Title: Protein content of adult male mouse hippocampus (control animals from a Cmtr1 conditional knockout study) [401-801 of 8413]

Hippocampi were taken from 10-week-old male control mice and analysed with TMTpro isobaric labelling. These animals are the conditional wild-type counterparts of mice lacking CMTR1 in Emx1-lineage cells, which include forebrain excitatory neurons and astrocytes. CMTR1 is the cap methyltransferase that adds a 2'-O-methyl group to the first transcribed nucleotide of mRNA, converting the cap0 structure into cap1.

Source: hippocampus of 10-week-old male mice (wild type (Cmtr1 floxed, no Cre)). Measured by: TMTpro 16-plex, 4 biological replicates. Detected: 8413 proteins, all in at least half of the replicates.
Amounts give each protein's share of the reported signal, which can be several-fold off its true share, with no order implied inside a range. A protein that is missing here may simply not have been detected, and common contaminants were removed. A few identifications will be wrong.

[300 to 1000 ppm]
• Aars1
• Abi1
• Abr
• Acaca
• Aco1
• Acot7
• Acsbg1
• Actn2
• Actr3b
• Adap1
• Add3
• Adh5
• Afdn
• Afg3l2
• Agl
• Ahnak
• Ak1
• Ak4
• Alcam
• Aldh2
• Aldh7a1
• Anp32a
• Apoe
• Arfgap1
• Arfgef1
• Arhgdia
• Arhgef2
• Atl1
• Atp1b2
• Atp5pd
• Bphl
• Cacng8
• Camsap2
• Capn2
• Cask
• Cbr1
• Cct6a
• Cct7
• Cd47
• Cdc42bpb
• Cdk5
• Cend1
• Cisd1
• Clasp1
• Clasp2
• Clip1
• Clip2
• Cndp2
• Cnot1
• Cnrip1
• Copa
• Copb2
• Cops2
• Cops4
• Coro1b
• Coro1c
• Coro2b
• Cotl1
• Cox6c
• Cpe
• Cracdl
• Crocc
• Cse1l
• Ctbp1
• Ctnnb1
• Cttn
• Cul3
• Cul5
• Cyc1
• Cyrib
• Dars1
• Dclk1
• Dctn2
• Ddx1
• Ddx39b
• Ddx3y
• Dgkb
• Dgkg
• Dhx9
• Dlst
• Dnm3
• Dock4
• Dstn
• Dync1i1
• Dynll2
• Echs1
• Efhd2
• Ehd1
• Eif4g1
• Eif4g3
• Elmo2
• Epha4
• Epn1
• Eps15l1
• Etfdh
• Exoc8
• Farp1
• Fkbp4
• Flot1
• Flot2
• Gabbr1
• Gabra1
• Ganab
• Gars1
• Gcn1
• Git1
• Gk
• Glod4
• Gmps
• Gnaq
• Gnaz
• Gnb5
• Gpd1
• Gpd1l
• Gphn
• Gpm6a
• Grin2b
• Grk2
• Grm3
• Grm5
• Gsta4
• Gucy1b1
• H3-3a
• H4c1
• Hadha
• Hadhb
• Hdlbp
• Hectd4
• Hmgb1
• Hnrnpa3
• Hnrnph1
• Hnrnpm
• Hnrnpul2
• Hras
• Hspe1
• Htt
• Hyou1
• Iars1
• Idh1
• Idh2
• Ipo5
• Iqsec1
• Iqsec2
• Kbtbd11
• Khsrp
• Kif1a
• Kif21a
• Kif5b
• L1cam
• Lancl1
• Letm1
• Lmna
• Lonp1
• Lta4h
• Madd
• Maoa
• Mapk8ip3
• Mapre2
• Mars1
• Mcu
• Me1
• Mog
• Mon2
• Mpp2
• Mprip
• Mtcl3
• Mthfd1
• Mtor
• Myef2
• Myl12b
• Myo6
• Naa15
• Napg
• Nars1
• Ncam2
• Ncan
• Ndufa10
• Ndufa13
• Ndufs3
• Ndufs8
• Ndufv2
• Necap1
• Nedd4l
• Nefh
• Nf1
• Nipsnap1
• Nipsnap2
• Nnt
• Nono
• Nos1
• Npm1
• Nrxn1
• Nrxn3
• Nt5dc3
• Ogt
• Ola1
• Omg
• Otub1
• Pabpc1
• Pacs1
• Palm
• Pcbp1
• Pcdh1
• Pcmt1
• Pdia4
• Pdxk
• Pebp1
• Pfn1
• Pfn2
• Pgd
• Phb1
• Phb2
• Phf24
• Phyhipl
• Pip5k1c
• Plch2
• Ppfia2
• Ppib
• Ppid
• Ppm1e
• Ppp1ca
• Ppp1r12a
• Ppp1r7
• Ppp1r9a
• Ppp1r9b
• Ppp2r2a
• Ppp5c
• Prdx2
• Prdx5
• Prep
• Prkaca
• Prkar2a
• Prkca
• Prkce
• Prpf8
• Psat1
• Psip1
• Psmc1
• Psmc3
• Psmc5
• Psmd1
• Psmd11
• Psmd2
• Pura
• Rab10
• Rab11b
• Rab14
• Rab1a
• Rab3gap2
• Rab7a
• Rac1
• Ranbp2
• Rars1
• Relch
• Rhoa
• Rims1
• Rnpep
• Rpl3
• Rpl4
• Rpl6
• Rpl7
• Rpn1
• Rps11
• Rps3a
• Rps4x
• Rps9
• Rrbp1
• Rufy3
• Sacs
• Sbf1
• Scai
• Scn2a
• Scrn1
• Sec31a
• Septin3
• Septin8
• Septin9
• Sgip1
• Shank2
• Shank3
• Sipa1l1
• Sirt2
• Skp1
• Slc17a7
• Slc25a22
• Slc4a10
• Slc6a1
• Slc6a11
• Slc8a1
• Slk
• Snd1
• Sptbn4
• Srgap3
• Strn
• Stx1a
• Stxbp5l
• Syt7
• Taldo1
• Tf
• Thop1
• Thy1
• Tln1
• Tmod2
• Tnc
• Tnik
• Tnks1bp1
• Top2b
• Tpr
• Trio
• Tubb4a
• Tubb4b
• Twf2
• Ube2o
• Ugp2
• Unc13a
• Upf1
• Uqcrfs1
• Uqcrq
• Uso1
• Usp7
• Vapb
• Vars1
• Vcan
• Vps13a
• Vps26b
• Wasf1
• Wdfy3
• Wdr37
• Yars1
• Ywhaq

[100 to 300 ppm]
• Ablim1
• Ahcy
• Akap5
• Ap1m1
• Arhgap1
• Arhgap21
• Ass1
• Cab39
• Cadm2
• Cep170
• Cep170b
• Chl1
• Copb1
• Cox5a
• Cox5b
• Ctnnd2
• Dnaja2
• Epm2aip1
• Erlin2
• Exoc2
• Exoc3
• Fech
• Flna
• Gabbr2
• Gatd3
• Glo1
• Gm20431
• Gmfb
• Golgb1
• Gripap1
• Gsto1
• H2ac20
• Hspa1a
• Iars2
• Impa1
• Kif2a
• Lars1
• Lmnb2
• Magi2
• Me3
• Mycbp2
• Nebl
• Nudc
• Pcca
• Pdxp
• Phyhip
• Prdx3
• Prrc2c
• Rab3c
• Rabgap1
• Rack1
• Rpl10a
• Rpl5
• Rps13
• Rps2
• Rps3
• Sars
• Septin2
• Sf3b2
• Sfpq
• Snap47
• Tagln3
• Tenm4
• Tjp1
• Tnpo2
• Tpt1
• Trim28
• Usp14
• Vps51
• Washc5
• Wdr47